Arabidopsis thaliana E1 ALPHA (Pyruvate dehydrogenase E1 component subunit alpha-1, mitochondrial)

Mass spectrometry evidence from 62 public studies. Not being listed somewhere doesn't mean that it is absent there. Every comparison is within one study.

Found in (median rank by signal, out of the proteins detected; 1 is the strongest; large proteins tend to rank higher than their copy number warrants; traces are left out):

- leaf epidermis	no. 350 of 3700 (1 study)
- mature pollen	no. 390 of 3700 (1 study)
- leaf epidermis (Arabidopsis thaliana with Fusarium graminearum)	no. 470 of 3600 (1 study)
- cell suspension culture	no. 670 of 4800 (1 study)
- cultured cells	no. 590 of 3500 (3 studies, 350 to 690)
- seed	no. 960 of 7800 (1 study)
- whole plant	no. 810 of 4600 (5 studies, 470 to 2600)
- seedling	no. 790 of 3900 (18 studies, middle half 620 to 990)
- leaf	no. 700 of 2600 (14 studies, middle half 430 to 770)
- root	no. 1100 of 5700 (6 studies, 710 to 1600)
- seedling (Arabidopsis thaliana with Actinacidiphila bryophytorum)	no. 860 of 2400 (1 study)
- shoot	no. 1200 of 4400 (5 studies, 760 to 1300)
- seedling (Arabidopsis thaliana with Actinacidiphila cocklensis)	no. 950 of 2400 (1 study)
- rosette	no. 1400 of 3800 (3 studies, 560 to 1400)
- dry seed	no. 1800 of 2800 (1 study)

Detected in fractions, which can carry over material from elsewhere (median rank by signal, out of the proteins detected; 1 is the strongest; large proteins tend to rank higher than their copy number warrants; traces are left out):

- cultured cells, clathrin-coated vesicles	no. 310 of 3400 (1 study)
- cell suspension culture, soluble fraction	no. 430 of 6000 (1 study)
- chloroplasts	no. 380 of 3700 (1 study)
- hypocotyl, cytosol	no. 360 of 2900 (1 study)
- leaf, thylakoid membranes	no. 250 of 1100 (1 study)
- leaf, membranes	no. 610 of 2600 (1 study)
- seed, polysomes	no. 1200 of 6400 (1 study)
- seed, monosomes	no. 1300 of 6300 (1 study)

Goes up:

- 96 h white light vs 0 h (etiolated), in whole seedlings of Arabidopsis thaliana Col-0 grown 3 days in the dark: 1.6x (n=3)

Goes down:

- cold (5 °C, 7 days) in the dark vs 20 °C at standard light, both with dexamethasone, in leaves of hydroponically grown Arabidopsis thaliana plants carrying dexamethasone-inducible Agrobacterium ipt (DEX:IPT): 1.6x

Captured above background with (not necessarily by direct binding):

- MTF BirA mitochondrial pull-down vs wild-type control pull-down, in streptavidin pull-downs of mitochondria from Arabidopsis thaliana root cell cultures: 2.5x (n=3)
- mRACE pull-down of MTF-labelled mitochondria vs wild-type negative control, root cultures, in mRACE affinity purifications from Arabidopsis thaliana root cultures: 2.5x (n=3)